Protein content of the mouse embryonic cortex at day 15.5 (rows 1–354 of 5324)

Whole cerebral cortex was dissected from mouse embryos at embryonic day 15.5, a stage of active neurogenesis when radial glial progenitors are producing cortical neurons. These are the control animals of a study that induced the Yamanaka reprogramming factors in the developing brain.

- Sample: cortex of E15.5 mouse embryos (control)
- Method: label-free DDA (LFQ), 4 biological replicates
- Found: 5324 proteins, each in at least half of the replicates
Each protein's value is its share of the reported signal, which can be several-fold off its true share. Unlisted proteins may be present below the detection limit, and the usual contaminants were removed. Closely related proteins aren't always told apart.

Tubulin alpha-1A chain (Tuba1a/Tuba3a): 2.8%; Tubulin beta-4B chain (Tubb4b): 2.3%; Actin, cytoplasmic 2 (Actg1): 2.3%; Hemoglobin subunit alpha (Hba): 1.7%; Tubulin beta-5 chain (Tubb5): 1.5%; Tubulin beta-2B chain (Tubb2b): 1.2%; Elongation factor 1-alpha 1 (Eef1a1): 1.2%; Thymosin beta-4 (Tmsb4x): 0.95%; Peptidyl-prolyl cis-trans isomerase A (Ppia): 0.94%; Heterogeneous nuclear ribonucleoprotein K (Hnrnpk): 0.74%; Creatine kinase B-type (Ckb): 0.65%; Peroxiredoxin-2 (Prdx2): 0.56%; Beta-actin-like protein 2 (Actbl2): 0.55%; ATP synthase F(1) complex catalytic subunit beta, mitochondrial (Atp5f1b): 0.54%; Vimentin (Vim): 0.51%; Large ribosomal subunit protein P1 (Rplp1): 0.51%.
Cofilin-1 (Cfl1): 0.51%; Stathmin (Stmn1): 0.5%; Pyruvate kinase PKM (Pkm): 0.47%; Heat shock protein HSP 90-beta (Hsp90ab1): 0.46%; High mobility group protein B1 (Hmgb1): 0.45%; Hemoglobin subunit beta-1 (Hbb-b1): 0.45%; Dihydropyrimidinase-related protein 1 (Crmp1): 0.43%; 14-3-3 protein epsilon (Ywhae): 0.42%; Glyceraldehyde-3-phosphate dehydrogenase (Gapdh): 0.38%; Heat shock cognate 71 kDa protein (Hspa8): 0.37%; Elongation factor 2 (Eef2): 0.36%; Microtubule-associated protein 1B (Map1b): 0.36%; Ubiquitin carboxyl-terminal hydrolase isozyme L1 (Uchl1): 0.36%; Thymosin beta-10 (Tmsb10): 0.35%; Tubulin beta-3 chain (Tubb3): 0.35%; Malate dehydrogenase, mitochondrial (Mdh2): 0.33%.
Histone H1.3 (H1-3): 0.31%; Histone H1.2 (H1-2): 0.31%; Fatty acid-binding protein, brain (Fabp7): 0.3%; Dihydropyrimidinase-related protein 2 (Dpysl2): 0.3%; Triosephosphate isomerase (Tpi1): 0.29%; T-complex protein 1 subunit alpha (Tcp1): 0.29%; Alpha-enolase (Eno1): 0.28%; 14-3-3 protein zeta/delta (Ywhaz): 0.28%; Dihydropyrimidinase-like 3 (Dpysl3): 0.27%; Nucleophosmin (Npm1): 0.27%; T-complex protein 1 subunit beta (Cct2): 0.26%; Histone H2B type 1-C/E/G (H2bc4/H2bc18/H2bc9/…): 0.26%; T-complex protein 1 subunit eta (Cct7): 0.26%; Thioredoxin (Txn): 0.25%; Calmodulin-3 (Calm3/Calm2/Calm1): 0.23%; High mobility group protein B2 (Hmgb2): 0.23%.
Stathmin-2 (Stmn2): 0.23%; Nucleolin (Ncl): 0.23%; SERPINE1 mRNA-binding protein 1 (Serbp1): 0.23%; ATP synthase F(1) complex subunit alpha, mitochondrial (Atp5f1a): 0.22%; Acidic leucine-rich nuclear phosphoprotein 32 family member A (Anp32a): 0.22%; Profilin-1 (Pfn1): 0.22%; 14-3-3 protein theta (Ywhaq): 0.22%; Histone H2A type 1-P (Hist1h2ap/Hist1h2ao/Hist1h2an/…): 0.22%; Phosphoglycerate mutase 1 (Pgam1): 0.22%; Rab GDP dissociation inhibitor alpha (Gdi1): 0.21%; Transketolase (Tkt): 0.21%; T-complex protein 1 subunit zeta (Cct6a): 0.21%; Nucleoside diphosphate kinase B (Nme2): 0.21%; Lamin-B1 (Lmnb1): 0.2%; Macrophage migration inhibitory factor (Mif): 0.2%; 60 kDa heat shock protein, mitochondrial (Hspd1): 0.19%.
Phosphoglycerate kinase 1 (Pgk1): 0.19%; Phosphatidylethanolamine-binding protein 1 (Pebp1): 0.19%; Putative hydrolase DDAH2 (Ddah2): 0.19%; Translationally-controlled tumor protein (Tpt1): 0.19%; Eukaryotic translation initiation factor 1 (Eif1): 0.19%; Parathymosin (Ptms): 0.19%; Heat shock protein HSP 90-alpha (Hsp90aa1): 0.19%; Heterogeneous nuclear ribonucleoprotein H (Hnrnph1): 0.19%; Stress-induced-phosphoprotein 1 (Stip1): 0.18%; Plasma membrane calcium-transporting ATPase 1 (Atp2b1): 0.18%; Alpha-fetoprotein (Afp): 0.18%; Eukaryotic translation initiation factor 5A-1 (Eif5a): 0.18%; Transitional endoplasmic reticulum ATPase (Vcp): 0.18%; Globin b1 (Hbb-y): 0.18%; 14-3-3 protein gamma (Ywhag): 0.18%; Costars family protein ABRACL (Abracl): 0.18%.
Fatty acid synthase (Fasn): 0.18%; L-lactate dehydrogenase A chain (Ldha): 0.18%; T-complex protein 1 subunit epsilon (Cct5): 0.17%; Platelet-activating factor acetylhydrolase IB subunit alpha2 (Pafah1b2): 0.17%; TAR DNA-binding protein 43 (Tardbp): 0.17%; Prothymosin alpha (Ptma): 0.17%; Large ribosomal subunit protein uL30 (Rpl7): 0.17%; Guanine nucleotide-binding protein G(I)/G(S)/G(T) subunit beta-1 (Gnb1): 0.17%; Dihydropyrimidinase-related protein 5 (Dpysl5): 0.16%; Transcription intermediary factor 1-beta (Trim28): 0.16%; THO complex subunit 4 (Alyref/Alyref2): 0.16%; Neuronal migration protein doublecortin (Dcx): 0.16%; Rab GDP dissociation inhibitor beta (Gdi2): 0.15%; Importin subunit beta-1 (Kpnb1): 0.15%; Brain acid soluble protein 1 (Basp1): 0.15%; Small ribosomal subunit protein eS12 (Rps12): 0.15%.
Small ribosomal subunit protein eS7 (Rps7): 0.15%; ADP/ATP translocase 2 (Slc25a5): 0.15%; Rho GDP-dissociation inhibitor 1 (Arhgdia): 0.15%; Isocitrate dehydrogenase [NADP] cytoplasmic (Idh1): 0.15%; Ubiquitin-like modifier-activating enzyme 1 (Uba1): 0.14%; Endoplasmic reticulum chaperone BiP (Hspa5): 0.14%; Fascin (Fscn1): 0.14%; Peptidyl-prolyl cis-trans isomerase D (Ppid): 0.14%; Heterogeneous nuclear ribonucleoprotein A/B (Hnrnpab): 0.14%; Histone-binding protein RBBP4 (Rbbp4): 0.14%; T-complex protein 1 subunit delta (Cct4): 0.14%; Fructose-bisphosphate aldolase A (Aldoa): 0.14%; Small ribosomal subunit protein uS10 (Rps20): 0.14%; Small nuclear ribonucleoprotein Sm D1 (Snrpd1): 0.14%; Rps10: 0.14%; Protein disulfide-isomerase A6 (Pdia6): 0.14%.
Adenosine 5'-monophosphoramidase HINT1 (Hint1): 0.14%; Eukaryotic initiation factor 4A-I (Eif4a1): 0.14%; 6-phosphogluconolactonase (Pgls): 0.14%; Leukotriene A-4 hydrolase (Lta4h): 0.14%; Spliceosome RNA helicase Ddx39b (Ddx39b): 0.13%; Cytochrome c oxidase subunit 2 (Mtco2): 0.13%; T-complex protein 1 subunit gamma (Cct3): 0.13%; GTP-binding nuclear protein Ran (Ran): 0.13%; Protein disulfide-isomerase A3 (Pdia3): 0.13%; Elongation factor 1-beta (Eef1b): 0.13%; Small ribosomal subunit protein eS1 (Rps3a): 0.13%; Myosin light polypeptide 6 (Myl6): 0.12%; Acyl-CoA-binding protein (Dbi): 0.12%; 10 kDa heat shock protein, mitochondrial (Hspe1): 0.12%; Small ribosomal subunit protein uS2 (Rpsa): 0.12%; Elongation factor 1-gamma (Eef1g): 0.12%.
Proteasome subunit alpha type-2 (Psma2): 0.12%; Poly(rC)-binding protein 1 (Pcbp1): 0.12%; 14-3-3 protein beta/alpha (Ywhab): 0.12%; Myosin-10 (Myh10): 0.12%; Small ribosomal subunit protein uS5 (Rps2): 0.12%; Parkinson disease protein 7 homolog (Park7): 0.12%; Small ribosomal subunit protein eS4 (Rps4x): 0.12%; Heterogeneous nuclear ribonucleoprotein D0 (Hnrnpd): 0.12%; CCHC-type zinc finger nucleic acid binding protein (Cnbp): 0.12%; F-actin-capping protein subunit beta (Capzb): 0.12%; Peroxiredoxin-1 (Prdx1): 0.11%; Small ribosomal subunit protein eS26 (Rps26): 0.11%; Actin-related protein 3 (Actr3): 0.11%; Heterogeneous nuclear ribonucleoprotein U (Hnrnpu): 0.11%; Small ribosomal subunit protein eS19 (Rps19): 0.11%; Large ribosomal subunit protein eL15 (Rpl15): 0.11%.
Myristoylated alanine-rich C-kinase substrate (Marcks): 0.11%; Ubiquitin-like protein NEDD8 (Nedd8): 0.11%; Microtubule-associated protein 2 (Map2): 0.11%; Glucose-6-phosphate isomerase (Gpi): 0.11%; Electron transfer flavoprotein subunit alpha, mitochondrial (Etfa): 0.11%; Histone H1.4 (H1-4): 0.11%; Adenylate kinase 2, mitochondrial (Ak2): 0.11%; Mitochondrial adenyl nucleotide antiporter SLC25A23 (Slc25a23): 0.11%, seen in 3 of 4; Polypyrimidine tract-binding protein 2 (Ptbp2): 0.11%; ATP synthase F(1) complex subunit delta, mitochondrial (Atp5f1d): 0.11%; Peroxiredoxin-4 (Prdx4): 0.11%; Small ribosomal subunit protein uS3 (Rps3): 0.11%; Small ribosomal subunit protein eS25 (Rps25): 0.11%; Large ribosomal subunit protein uL11 (Rpl12): 0.11%; Prohibitin 1 (Phb1): 0.1%; Superoxide dismutase [Cu-Zn] (Sod1): 0.1%.
Ubiquitin-conjugating enzyme E2 N (Ube2n): 0.1%; RNA-binding protein 3 (Rbm3): 0.1%; Histone H4 (H4c1): 0.1%; Small ribosomal subunit protein eS17 (Rps17): 0.1%; Nucleoplasmin-3 (Npm3): 0.1%; Serine/arginine-rich splicing factor 2 (Srsf2): 0.1%; Small ribosomal subunit protein eS6 (Rps6): 0.1%; Histone-binding protein RBBP7 (Rbbp7): 0.1%; ATP-citrate synthase (Acly): 0.099%; Heterogeneous nuclear ribonucleoprotein A1 (Hnrnpa1): 0.099%; Dihydropyrimidinase-related protein 4 (Dpysl4): 0.099%; Cytochrome c oxidase subunit 6A1, mitochondrial (Cox6a1): 0.099%; Cytochrome c oxidase subunit 5A, mitochondrial (Cox5a): 0.098%; Cytoplasmic dynein 1 heavy chain 1 (Dync1h1): 0.098%; Obg-like ATPase 1 (Ola1): 0.098%; Nucleoside diphosphate kinase A (Nme1): 0.098%.
Protein SET (Set): 0.097%; Glutaredoxin-3 (Glrx3): 0.096%; Malate dehydrogenase, cytoplasmic (Mdh1): 0.095%; MARCKS-related protein (Marcksl1): 0.095%; Large ribosomal subunit protein uL18 (Rpl5): 0.094%; Large ribosomal subunit protein uL4 (Rpl4): 0.093%; Small ribosomal subunit protein uS7 (Rps5): 0.093%; Ubiquitin-conjugating enzyme E2 L3 (Ube2l3): 0.093%; Large ribosomal subunit protein uL1 (Rpl10a): 0.093%; Calcyclin-binding protein (Cacybp): 0.093%; D-3-phosphoglycerate dehydrogenase (Phgdh): 0.092%; Translin (Tsn): 0.092%; Alcohol dehydrogenase class-3 (Adh5): 0.09%; Structural maintenance of chromosomes protein 4 (Smc4): 0.09%; Ras-related protein Rab-10 (Rab10): 0.09%; Myelin basic protein (Mbp): 0.09%.
Peptidyl-prolyl cis-trans isomerase FKBP1A (Fkbp1a): 0.09%; Tropomyosin alpha-3 chain (Tpm3): 0.089%; Programmed cell death 6-interacting protein (Pdcd6ip): 0.089%; Prostaglandin E synthase 3 (Ptges3): 0.089%; Nucleosome assembly protein 1-like 4 (Nap1l4): 0.089%; Serine/threonine-protein phosphatase 2A 65 kDa regulatory subunit A alpha isoform (Ppp2r1a): 0.088%; 14-3-3 protein eta (Ywhah): 0.088%; Large ribosomal subunit protein P2 (Rplp2): 0.088%; Poly(rC)-binding protein 2 (Pcbp2): 0.087%; Alpha-centractin (Actr1a): 0.087%; Heterogeneous nuclear ribonucleoprotein A3 (Hnrnpa3): 0.086%; Ran-specific GTPase-activating protein (Ranbp1): 0.086%; Acetyl-CoA acetyltransferase, mitochondrial (Acat1): 0.086%; KH domain-containing, RNA-binding, signal transduction-associated protein 1 (Khdrbs1): 0.085%; Heterogeneous nuclear ribonucleoprotein Q (Syncrip): 0.085%; DNA repair nuclease/redox regulator APEX1 (Apex1): 0.084%.
Nestin (Nes): 0.083%; Calreticulin (Calr): 0.082%; Small ribosomal subunit protein uS15 (Rps13): 0.082%; Heterogeneous nuclear ribonucleoprotein M (Hnrnpm): 0.082%; Eukaryotic translation initiation factor 4H (Eif4h): 0.082%; Cadherin-2 (Cdh2): 0.081%; N(G),N(G)-dimethylarginine dimethylaminohydrolase 1 (Ddah1): 0.081%; T-complex protein 1 subunit theta (Cct8): 0.08%; Large ribosomal subunit protein uL23 (Rpl23a): 0.079%; Heterogeneous nuclear ribonucleoproteins A2/B1 (Hnrnpa2b1): 0.079%; Catenin beta-1 (Ctnnb1): 0.078%; Heterogeneous nuclear ribonucleoprotein F (Hnrnpf): 0.078%; Aconitate hydratase, mitochondrial (Aco2): 0.078%; Elongation factor 1-delta (Eef1d): 0.078%; Aspartate aminotransferase, mitochondrial (Got2): 0.078%; Copper transport protein ATOX1 (Atox1): 0.078%.
Alanine--tRNA ligase, cytoplasmic (Aars1): 0.078%; Caprin-1 (Caprin1): 0.077%; Myotrophin (Mtpn): 0.077%; Large ribosomal subunit protein uL15 (Rpl27a): 0.077%; Splicing factor, proline- and glutamine-rich (Sfpq): 0.076%; Dynein light chain 1, cytoplasmic (Dynll1): 0.076%; Large ribosomal subunit protein eL6 (Rpl6): 0.076%; Endoplasmin (Hsp90b1): 0.076%; Large ribosomal subunit protein eL22 (Rpl22): 0.076%; Histone H1.5 (H1-5): 0.075%; Microtubule-associated protein tau (Mapt): 0.075%; Spectrin alpha chain, non-erythrocytic 1 (Sptan1): 0.074%; Fatty acid-binding protein 5 (Fabp5): 0.074%; Large ribosomal subunit protein uL5 (Rpl11): 0.073%; Proliferating cell nuclear antigen (Pcna): 0.073%; Nuclear autoantigenic sperm protein (Nasp): 0.072%.
Reticulon-4 (Rtn4): 0.072%; Destrin (Dstn): 0.071%; ADP-ribosylation factor 1 (Arf1/Arf3): 0.071%; Ras-related protein Rab-1A (Rab1a): 0.071%; Large ribosomal subunit protein uL3 (Rpl3): 0.071%; Neural cell adhesion molecule 1 (Ncam1): 0.071%; Proteasome subunit beta type-7 (Psmb7): 0.071%; Transaldolase (Taldo1): 0.071%; Small ribosomal subunit protein eS24 (Rps24): 0.07%; Adenylyl cyclase-associated protein 1 (Cap1): 0.07%; ATP-dependent RNA helicase DDX1 (Ddx1): 0.07%; Large ribosomal subunit protein eL14 (Rpl14): 0.07%; Heterogeneous nuclear ribonucleoprotein A0 (Hnrnpa0): 0.07%; Calnexin (Canx): 0.07%; Small ribosomal subunit protein uS13 (Rps18): 0.07%; Small ribosomal subunit protein uS12 (Rps23): 0.07%.
Serpin H1 (Serpinh1): 0.069%; Glutathione S-transferase P 1 (Gstp1): 0.069%; Carbonyl reductase [NADPH] 1 (Cbr1): 0.069%; Calponin-3 (Cnn3): 0.069%; Proteasome subunit alpha type-1 (Psma1): 0.068%; Platelet-activating factor acetylhydrolase IB subunit alpha1 (Pafah1b3): 0.068%; Histone H3.2 (H3c2): 0.068%; Lamina-associated polypeptide 2, isoforms alpha/zeta (Tmpo): 0.068%; Bifunctional phosphoribosylaminoimidazole carboxylase/phosphoribosylaminoimidazole succinocarboxamide synthetase (Paics): 0.068%; Thioredoxin reductase 1, cytoplasmic (Txnrd1): 0.068%; Acidic leucine-rich nuclear phosphoprotein 32 family member E (Anp32e): 0.068%; Farnesyl pyrophosphate synthase (Fdps): 0.067%; Small ribosomal subunit protein eS8 (Rps8): 0.067%; 26S proteasome regulatory subunit 6B (Psmc4): 0.067%; NADH-cytochrome b5 reductase 3 (Cyb5r3): 0.067%; Splicing factor U2AF 65 kDa subunit (U2af2): 0.067%.
Ras GTPase-activating protein-binding protein 1 (G3bp1): 0.067%; Far upstream element-binding protein 2 (Khsrp): 0.067%; Ubiquitin-conjugating enzyme E2 D2 (Ube2d2): 0.067%; Succinate dehydrogenase [ubiquinone] flavoprotein subunit, mitochondrial (Sdha): 0.067%; SUMO-activating enzyme subunit 2 (Uba2): 0.066%; GMP synthase [glutamine-hydrolyzing] (Gmps): 0.066%; Cell division control protein 42 homolog (Cdc42): 0.065%; Eukaryotic translation initiation factor 1b (Eif1b): 0.065%; Guanine nucleotide-binding protein G(i) subunit alpha-2 (Gnai2): 0.065%; Drebrin (Dbn1): 0.065%; Cleavage and polyadenylation specificity factor subunit 6 (Cpsf6): 0.065%; Hepatoma-derived growth factor (Hdgf): 0.065%; Cytochrome b-c1 complex subunit 2, mitochondrial (Uqcrc2): 0.064%; Proteasome subunit beta type-6 (Psmb6): 0.064%; Proteasome subunit alpha type-3 (Psma3): 0.064%; Heat shock 70 kDa protein 4 (Hspa4): 0.063%.
Ubiquitin carboxyl-terminal hydrolase 5 (Usp5): 0.063%; Large ribosomal subunit protein eL8 (Rpl7a): 0.063%; Citrate synthase, mitochondrial (Cs): 0.063%; Small ribosomal subunit protein eS21 (Rps21): 0.063%; Polyadenylate-binding protein 1 (Pabpc1): 0.063%; L-lactate dehydrogenase B chain (Ldhb): 0.063%; Succinyl-CoA:3-ketoacid coenzyme A transferase 1, mitochondrial (Oxct1): 0.063%; Translin-associated protein X (Tsnax): 0.062%; Ubiquitin thioesterase OTUB1 (Otub1): 0.062%; Large ribosomal subunit protein eL32 (Rpl32): 0.061%; Large ribosomal subunit protein eL18 (Rpl18): 0.061%; Isocitrate dehydrogenase [NADP], mitochondrial (Idh2): 0.061%; Acetyl-CoA acetyltransferase, cytosolic (Acat2): 0.06%; Small ribosomal subunit protein uS17 (Rps11): 0.06%; Deoxyuridine 5'-triphosphate nucleotidohydrolase (Dut): 0.06%; Inosine triphosphate pyrophosphatase (Itpa): 0.06%.
Large ribosomal subunit protein uL2 (Rpl8): 0.06%; Mitochondrial fission factor (Mff): 0.06%; Ras-related C3 botulinum toxin substrate 1 (Rac1/Rac2): 0.06%; Large ribosomal subunit protein eL29 (Rpl29): 0.059%; Ubiquitin domain-containing protein UBFD1 (Ubfd1): 0.059%; Transcription factor BTF3 homolog 4 (Btf3l4): 0.059%; RNA-binding protein FUS (Fus): 0.059%; 26S proteasome non-ATPase regulatory subunit 12 (Psmd12): 0.059%; Protein disulfide-isomerase (P4hb): 0.059%; 26S proteasome non-ATPase regulatory subunit 7 (Psmd7): 0.058%; Clathrin heavy chain 1 (Cltc): 0.058%; Cullin-associated NEDD8-dissociated protein 1 (Cand1): 0.058%; Filamin-A (Flna): 0.058%; Importin-5 (Ipo5): 0.058%; Splicing factor U2AF 35 kDa subunit (U2af1): 0.058%; High mobility group protein B3 (Hmgb3): 0.058%.
Coactosin-like protein (Cotl1): 0.057%; Non-selective voltage-gated ion channel VDAC1 (Vdac1): 0.057%; 3-hydroxyacyl-CoA dehydrogenase type-2 (Hsd17b10): 0.057%; Eukaryotic translation initiation factor 3 subunit B (Eif3b): 0.057%; Jupiter microtubule associated homolog 1 (Jpt1): 0.057%; Large ribosomal subunit protein uL16 (Rpl10/Rpl10l): 0.057%; Serine/arginine-rich splicing factor 4 (Srsf4): 0.057%; Serine/arginine-rich splicing factor 1 (Srsf1): 0.057%; Astrocytic phosphoprotein PEA-15 (Pea15): 0.056%; Vesicle-associated membrane protein-associated protein A (Vapa): 0.056%; Serine/arginine-rich splicing factor 3 (Srsf3): 0.056%; Midkine (Mdk): 0.056%; Small nuclear ribonucleoprotein G (Snrpg): 0.056%; Non-POU domain-containing octamer-binding protein (Nono): 0.056%; ATP-dependent RNA helicase DDX3X (Ddx3x/D1Pas1): 0.056%; Proteasome subunit alpha type-7 (Psma7): 0.056%.
Thioredoxin-like protein 1 (Txnl1): 0.056%; Solute carrier family 25 member 3 (Slc25a3): 0.055%; Inorganic pyrophosphatase (Ppa1): 0.055%; Fructose-bisphosphate aldolase C (Aldoc): 0.055%; Peroxiredoxin-6 (Prdx6): 0.055%; Glycogen synthase kinase-3 beta (Gsk3b): 0.055%; ATP synthase peripheral stalk subunit d, mitochondrial (Atp5pd): 0.055%; Nucleosome assembly protein 1-like 1 (Nap1l1): 0.055%; Albumin (Alb): 0.055%; Cytochrome c oxidase subunit 6B1 (Cox6b1): 0.055%; Proteasome activator complex subunit 1 (Psme1): 0.055%; Hypoxia-inducible factor 1-alpha (Hif1a): 0.054%, seen in 3 of 4; ATPase family gene 2 protein homolog A (Afg2a): 0.054%; DnaJ homolog subfamily A member 2 (Dnaja2): 0.054%; Proteasome subunit beta type-2 (Psmb2): 0.054%; Ubiquitin-fold modifier 1 (Ufm1): 0.054%.
Actin, alpha cardiac muscle 1 (Actc1/Acta1/Actg2/…): 0.054%; Hsc70-interacting protein (St13): 0.054%.

The most abundant proteins are cytoskeletal and housekeeping ones: tubulins, actins, elongation factor 1-alpha and chaperones. Markers of a developing brain stand near the top, including stathmin, collapsin response mediator proteins, brain fatty acid-binding protein and neuron-specific beta-III tubulin. Haemoglobin chains show that blood is present in the tissue.